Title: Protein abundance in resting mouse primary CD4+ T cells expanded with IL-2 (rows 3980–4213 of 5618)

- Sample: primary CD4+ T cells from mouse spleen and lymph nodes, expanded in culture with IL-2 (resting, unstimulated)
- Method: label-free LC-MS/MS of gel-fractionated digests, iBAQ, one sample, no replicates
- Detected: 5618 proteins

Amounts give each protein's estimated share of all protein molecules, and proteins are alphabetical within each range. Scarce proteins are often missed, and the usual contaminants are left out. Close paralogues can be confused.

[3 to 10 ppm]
- Uncharacterized protein C9orf85 homolog (1110059E24Rik) [Q9CQ90]
- Uncharacterized protein KIAA1143 homolog (1110059G10Rik) [Q8K039]
- UPF0688 protein C1orf174 homolog (A430005L14Rik) [Q80WR5]
- ATP-dependent translocase ABCB1 (Abcb1b/Abcb1a) [P06795]
- Multidrug resistance-associated protein 1 (Abcc1) [O35379]
- Short/branched chain specific acyl-CoA dehydrogenase, mitochondrial (Acadsb) [Q9DBL1]
- Disintegrin and metalloproteinase domain-containing protein 10 (Adam10) [O35598]
- Double-stranded RNA-specific adenosine deaminase (Adar) [Q99MU3]
- Manganese-dependent ADP-ribose/CDP-alcohol diphosphatase (Adprm) [Q99KS6]
- N(4)-(beta-N-acetylglucosaminyl)-L-asparaginase (Aga) [Q64191]
- A-kinase anchor protein 9 (Akap9) [Q70FJ1]
- Aldehyde dehydrogenase family 3 member A2 (Aldh3a2) [P47740]
- Delta-1-pyrroline-5-carboxylate dehydrogenase, mitochondrial (Aldh4a1) [Q8CHT0]
- Apolipoprotein B receptor (Apobr) [Q8VBT6]
- ADP-ribosylation factor-like protein 2-binding protein (Arl2bp) [Q9D385]
- Arrestin domain-containing protein 1 (Arrdc1) [Q99KN1]
- Activating signal cointegrator 1 complex subunit 1 (Ascc1) [Q9D8Z1]
- BAG family molecular chaperone regulator 5 (Bag5) [Q8CI32]
- Branched-chain alpha-ketoacid dehydrogenase kinase (Bckdk) [O55028]
- Bcl-2-like protein 11 (Bcl2l11) [O54918]
- Protein bicaudal D homolog 2 (Bicd2) [Q921C5]
- BMP-2-inducible protein kinase (Bmp2k) [Q91Z96]
- Bromodomain-containing protein 1 (Brd1) [G5E8P1]
- Breast cancer metastasis-suppressor 1 homolog (Brms1) [Q99N20]
- C2 domain-containing protein 5 (C2cd5) [A0A0N4SW93]
- Caspase recruitment domain-containing protein 11 (Card11) [Q8CIS0]
- Protein CASC3 (Casc3) [Q8K3W3]
- CD226 antigen (Cd226) [Q8K4F0]
- CD27 antigen (Cd27) [P41272]
- CD81 antigen (Cd81) [P35762]
- Ubiquitin-conjugating enzyme E2 R1 (Cdc34) [Q8CFI2]
- Cell division cycle-associated 7-like protein (Cdca7l) [Q922M5]
- Cyclin-dependent kinase 17 (Cdk17) [Q8K0D0]
- MICOS complex subunit Mic25 (Chchd6) [Q91VN4]
- Serine/threonine-protein kinase Chk1 (Chek1) [O35280]
- Protein capicua homolog (Cic) [Q924A2]
- Polyribonucleotide 5'-hydroxyl-kinase Clp1 (Clp1) [Q99LI9]
- Claspin (Clspn) [Q80YR7]
- Conserved oligomeric Golgi complex subunit 6 (Cog6) [A0A0R4J0L5]
- Coilin (Coil) [Q5SU73]
- COMM domain-containing protein 4 (Commd4) [Q9CQ02]
- COMM domain-containing protein 8 (Commd8) [Q9CZG3]
- Casein kinase I isoform delta (Csnk1d/Csnk1e) [Q9DC28]
- Cytoplasmic tRNA 2-thiolation protein 2 (Ctu2) [Q3U308]
- Ubiquitin carboxyl-terminal hydrolase CYLD (Cyld) [Q80TQ2]
- DCN1-like protein 2 (Dcun1d2) [Q8BZJ7]
- Probable ATP-dependent RNA helicase DDX49 (Ddx49) [Q4FZF3]
- ATP-dependent RNA helicase DDX50 (Ddx50) [Q99MJ9]
- Dihydroorotate dehydrogenase (quinone), mitochondrial (Dhodh) [O35435]
- Deoxyhypusine synthase (Dhps) [Q3TXU5]
- Putative ATP-dependent RNA helicase DHX57 (Dhx57) [Q6P5D3]
- DnaJ homolog subfamily C member 24 (Dnajc24) [Q91ZF0]
- Sister chromatid cohesion protein DCC1 (DSCC1) [Q14AI0]
- Early estrogen-induced gene 1 protein (Eeig1) [Q78T81]
- EH domain-containing protein 3 (Ehd3) [Q9QXY6]
- Eukaryotic translation initiation factor 4E-binding protein 2 (Eif4ebp2) [P70445]
- ETS-related transcription factor Elf-2 (Elf2) [Q9JHC9]
- Elongator complex protein 5 (Elp5) [Q99L85]
- Epoxide hydrolase 1 (Ephx1) [Q9D379]
- Ethanolamine kinase 1 (Etnk1) [Q9D4V0]
- Exocyst complex component 6 (Exoc6) [Q8R313]
- Protein FAM118B (Fam118b) [Q8C569]
- F-box only protein 7 (Fbxo7) [Q3U7U3]
- F-box/WD repeat-containing protein 11 (Fbxw11) [Q5SRY7]
- Glutamate--cysteine ligase catalytic subunit (Gclc) [P97494]
- Ribosome-releasing factor 2, mitochondrial (Gfm2) [Q8R2Q4]
- Alpha-galactosidase A (Gla) [P51569]
- mRNA export factor GLE1 (Gle1) [Q8R322]
- Golgi phosphoprotein 3-like (Golph3l) [Q8R088]
- GON-4-like protein (Gon4l) [Q9DB00]
- Transcription initiation factor IIA subunit 1 (Gtf2a1) [Q99PM3]
- General transcription factor 3C polypeptide 2 (Gtf3c2) [Q8BL74]
- General transcription factor IIIC, polypeptide 3 (Gtf3c3) [Q3TMP1]
- General transcription factor 3C polypeptide 5 (Gtf3c5) [Q8R2T8]
- G2 and S phase-expressed protein 1 (Gtse1) [Q8R080]
- Histidine--tRNA ligase, mitochondrial (Hars2) [Q99KK9]
- Polyamine deacetylase HDAC10 (Hdac10) [Q6P3E7]
- Histone deacetylase 3 (Hdac3) [O88895]
- Inducible T-cell costimulator (Icos) [Q9WVS0]
- Insulin-like growth factor-binding protein 4 (Igfbp4) [P47879]
- INO80 complex subunit B (Ino80b) [Q99PT3]
- INO80 complex subunit E (Ino80e) [D3Z3H0]
- Ubiquitin-like protein ISG15 (Isg15) [Q64339]
- Transcription factor JunD (Jund) [P15066]
- E3 ubiquitin-protein ligase KCMF1 (Kcmf1) [Q80UY2]
- BTB/POZ domain-containing protein KCTD5 (Kctd5) [Q8VC57]
- Kinesin-like protein (Kif13b) [E9Q4K7]
- Kinesin-like protein KIF23 (Kif23) [E9Q5G3]
- KIF-binding protein (Kifbp) [Q6ZPU9]
- Krueppel-like factor 16 (Klf16) [P58334]
- Krev interaction trapped protein 1 (Krit1) [Q6S5J6]
- Lck-interacting transmembrane adapter 1 (Lime1) [Q9EQR5]
- LIM domain kinase 2 (Limk2) [O54785]
- Leucine-rich repeat-containing protein 57 (Lrrc57) [Q9D1G5]
- U7 snRNA-associated Sm-like protein LSm10 (Lsm10) [Q8QZX5]
- Lymphocyte antigen 6E (Ly6e) [Q64253]
- Lysosomal-trafficking regulator (Lyst) [G5E8Q0]
- E3 ubiquitin-protein ligase MARCHF5 (Marchf5) [Q3KNM2]
- Mediator of RNA polymerase II transcription subunit 24 (Med24) [Q99K74]
- Mediator of RNA polymerase II transcription subunit 27 (Med27) [Q9DB40]
- Menin (Men1) [O88559]
- Monoglyceride lipase (Mgll) [O35678]
- Glutathione S-transferase 3, mitochondrial (Mgst3) [Q9CPU4]
- Migration and invasion enhancer 1 (Mien1) [Q9CQ86]
- GATOR2 complex protein MIOS (Mios) [Q8VE19]
- Target of rapamycin complex subunit LST8 (Mlst8) [Q9DCJ1]
- Multiple myeloma tumor-associated protein 2 homolog (Mmtag2) [Q99LX5]
- Myeloid cell nuclear differentiation antigen-like protein (Mndal) [D0QMC3]
- DNA-3-methyladenine glycosylase (Mpg) [Q04841]
- Large ribosomal subunit protein uL18m (Mrpl18) [Q9CQL5]
- Small ribosomal subunit protein mS31 (Mrps31) [Q61733]
- Mitochondrial ribosome-associated GTPase 1 (Mtg1) [Q8R2R6]
- Phosphatidylinositol-3-phosphate phosphatase MTMR1 (Mtmr1) [Q9Z2C4]
- Myotubularin-related protein 12 (Mtmr12) [Q80TA6]
- Poly(A) RNA polymerase, mitochondrial (Mtpap) [Q9D0D3]
- Unconventional myosin-If (Myo1f) [P70248]
- N-acetyl-D-glucosamine kinase (Nagk) [Q9QZ08]
- Neuroblastoma amplified sequence (Nbas) [E9Q411]
- NEDD4 family-interacting protein 1 (Ndfip1) [Q8R0W6]
- Nuclear factor of activated T-cells, cytoplasmic 1 (Nfatc1) [O88942]
- Nucleolar complex protein 3 homolog (Noc3l) [Q8VI84]
- Non-structural maintenance of chromosomes element 4 (Nsmce4a) [G3XA30]
- Kinetochore protein Nuf2 (Nuf2) [Q99P69]
- Origin recognition complex subunit 1 (Orc1) [Q9Z1N2]
- Origin recognition complex subunit 5 (Orc5) [Q9WUV0]
- Protein OS-9 (Os9) [Q8K2C7]
- Pantothenate kinase 2, mitochondrial (Pank2) [Q7M753]
- PAS domain-containing serine/threonine-protein kinase (Pask) [Q8CEE6]
- Protein PAXX (Paxx) [Q8K0Y7]
- Chronophin (Pdxp) [P60487]
- Peroxisomal biogenesis factor 19 (Pex19) [Q8VCI5]
- Protein-glucosylgalactosylhydroxylysine glucosidase (Pgghg) [Q8BP56]
- Glucose 1,6-bisphosphate synthase (Pgm2l1) [Q8CAA7]
- Phosphorylated adapter RNA export protein (Phax) [Q9JJT9]
- E3 SUMO-protein ligase PIAS1 (Pias1) [O88907]
- GPI-anchor transamidase (Pigk) [Q9CXY9]
- Phosphoinositide 3-kinase adapter protein 1 (Pik3ap1) [Q9EQ32]
- Type 1 phosphatidylinositol 4,5-bisphosphate 4-phosphatase (Pip4p1) [Q3TWL2]
- Membrane-associated phosphatidylinositol transfer protein 1 (Pitpnm1) [O35954]
- DNA-directed RNA polymerase I subunit RPA43 (Polr1f) [Q78WZ7]
- DNA-directed RNA polymerase III subunit RPC8 (Polr3h) [Q9D2C6]
- Serine/threonine-protein phosphatase 2A 56 kDa regulatory subunit epsilon isoform (Ppp2r5e) [Q61151]
- PR domain zinc finger protein 10 (Prdm10) [Q3UTQ7]
- Protein kinase C beta type (Prkcb) [P68404]
- Vitamin K-dependent protein S (Pros1) [Q08761]
- Pre-mRNA-splicing factor 18 (Prpf18) [Q8BM39]
- Pre-mRNA-processing factor 39 (Prpf39) [Q8K2Z2]
- Proline-rich coiled-coil 2B (Prrc2b) [F8WHT3]
- Presenilin-1 (Psen1) [P49769]
- Pentatricopeptide repeat-containing protein 2, mitochondrial (Ptcd2) [Q8R3K3]
- Poliovirus receptor (Pvr) [Q8K094]
- PWWP domain-containing DNA repair factor 3A (Pwwp3a) [Q6DID5]
- Queuine tRNA-ribosyltransferase accessory subunit 2 (Qtrt2) [B8ZXI1]
- Ras-related protein Rab-24 (Rab24) [P35290]
- Ras-related protein Rab-28 (Rab28) [Q99KL7]
- Geranylgeranyl transferase type-2 subunit alpha (Rabggta) [Q9JHK4]
- Cell cycle checkpoint protein RAD1 (Rad1) [Q9QWZ1]
- RAD51-associated protein 1 (Rad51ap1) [Q8C551]
- Probable arginine--tRNA ligase, mitochondrial (Rars2) [Q3U186]
- Serine hydrolase RBBP9 (Rbbp9) [O88851]
- RNA-binding protein 4 (Rbm4) [Q8C7Q4]
- ATP-dependent DNA helicase Q1 (Recql) [Q9Z129]
- Receptor expression-enhancing protein 4 (Reep4) [Q8K072]
- RalBP1-associated Eps domain-containing protein 1 (Reps1) [O54916]
- Mitochondrial Rho GTPase 1 (Rhot1) [Q8BG51]
- Regulator of MON1-CCZ1 complex (Rmc1) [Q8VC42]
- E3 ubiquitin-protein ligase RNF181 (Rnf181) [Q9CY62]
- Ribonuclease P protein subunit p25-like protein (Rpp25l) [Q99JH1]
- Ribosomal protein S6 kinase alpha-4 (Rps6ka4) [Q9Z2B9]
- Regulatory-associated protein of mTOR (Rptor) [Q8K4Q0]
- Sacsin (Sacs) [Q9JLC8]
- Sterile alpha motif domain-containing protein 1 (Samd1) [D3YXK1]
- Sec1 family domain-containing protein 2 (Scfd2) [Q8BTY8]
- SEC24 homolog D, COPII coat complex component (Sec24d) [Q6NXL1]
- Protein adenylyltransferase SelO, mitochondrial (Selenoo) [Q9DBC0]
- Selenoprotein S (Selenos) [Q9BCZ4]
- Histone-lysine N-methyltransferase SETD2 (Setd2) [E9Q5F9]
- Vesicle transport protein SFT2B (Sft2d2) [Q8VD57]
- Sphingosine-1-phosphate lyase 1 (Sgpl1) [Q8R0X7]
- Serine/threonine-protein kinase SIK3 (Sik3) [Q6P4S6]
- Sodium-coupled neutral amino acid symporter 2 (Slc38a2) [Q8CFE6]
- Telomerase-binding protein EST1A (Smg6) [P61406]
- Sphingomyelin phosphodiesterase 4 (Smpd4) [Q6ZPR5]
- Histone-lysine N-methyltransferase SMYD3 (Smyd3) [Q9CWR2]
- SNARE-associated protein Snapin (Snapin) [Q9Z266]
- Sorting nexin-18 (Snx18) [Q91ZR2]
- Serine palmitoyltransferase 2 (Sptlc2) [P97363]
- Signal transducing adapter molecule 2 (Stam2) [O88811]
- Syntaxin-12 (Stx12) [Q9ER00]
- Syntaxin-6 (Stx6) [Q9JKK1]
- Syntaxin-binding protein 3 (Stxbp3) [Q60770]
- Inactive C-alpha-formylglycine-generating enzyme 2 (Sumf2) [Q8BPG6]
- Synaptotagmin-like protein 1 (Sytl1) [Q99N80]
- TGF-beta-activated kinase 1 and MAP3K7-binding protein 1 (Tab1) [Q8CF89]
- Deoxyribonuclease TATDN1 (Tatdn1) [Q6P8M1]
- Tubulin-specific chaperone C (Tbcc) [Q8VCN9]
- Tyrosyl-DNA phosphodiesterase 1 (Tdp1) [Q8BJ37]
- Activator protein 4 (Tfap4) [Q9JIZ5]
- Mitochondrial import inner membrane translocase subunit Tim21 (Timm21) [Q8CCM6]
- Serine/threonine-protein kinase tousled-like 2 (Tlk2) [O55047]
- Thioredoxin-related transmembrane protein 2 (Tmx2) [Q9D710]
- Thioredoxin-related transmembrane protein 4 (Tmx4) [Q8C0L0]
- Torsin-1A (Tor1a) [Q9ER39]
- Tropomyosin alpha-1 chain (Tpm1) [G5E8R0]
- Trafficking protein particle complex subunit 12 (Trappc12) [Q8K2L8]
- Trafficking protein particle complex subunit 6A (Trappc6a) [Q78XR0]
- Trafficking protein particle complex subunit 9 (Trappc9) [Q3U0M1]
- T-cell receptor-associated transmembrane adapter 1 (Trat1) [Q3UU67]
- E3 ubiquitin-protein ligase TRIM56 (Trim56) [Q80VI1]
- tRNA (guanine(26)-N(2))-dimethyltransferase (Trmt1) [Q3TX08]
- Tetraspanin-13 (Tspan13) [Q9D8C2]
- Transcription termination factor 2 (Ttf2) [Q5NC05]
- Twinfilin-1 (Twf1) [Q91YR1]
- NEDD8-conjugating enzyme UBE2F (Ube2f) [Q9CY34]
- Uridine-cytidine kinase 1 (Uck1) [P52623]
- Ufm1-specific protease 2 (Ufsp2) [Q99K23]
- E3 ubiquitin-protein ligase UHRF2 (Uhrf2) [Q7TMI3]
- Uridine phosphorylase 1 (Upp1) [P52624]
- Unconventional prefoldin RPB5 interactor (Uri1) [Q3TLD5]
- Spermatogenesis-defective protein 39 homolog (Vipas39) [Q8BGQ1]
- Vacuole membrane protein 1 (Vmp1) [Q99KU0]
- Syndetin (Vps50) [Q8CI71]
- WW domain-binding protein 4 (Wbp4) [Q61048]
- WD repeat-containing protein 48 (Wdr48) [Q8BH57]
- WD repeat-containing protein 89 (Wdr89) [Q9D0R9]
- XIAP-associated factor 1 (Xaf1) [Q5NBU8]
- Protein YIPF4 (Yipf4) [Q8C407]
- 3'-5' RNA helicase YTHDC2 (Ythdc2) [B2RR83]
- Zinc finger and BTB domain-containing protein 7A (Zbtb7a) [O88939]
- Zinc finger CCCH type containing 7B (Zc3h7b) [F8VPP8]
- Zinc finger CCHC-type and RNA-binding motif-containing protein 1 (Zcrb1) [Q9CZ96]
- Zinc finger, MYND-type containing 8 (Zmynd8) [Q3UH28]
- Zinc finger protein 593 (Znf593) [Q9DB42]
- E3 ubiquitin-protein ligase ZNF598 (Znf598) [Q80YR4]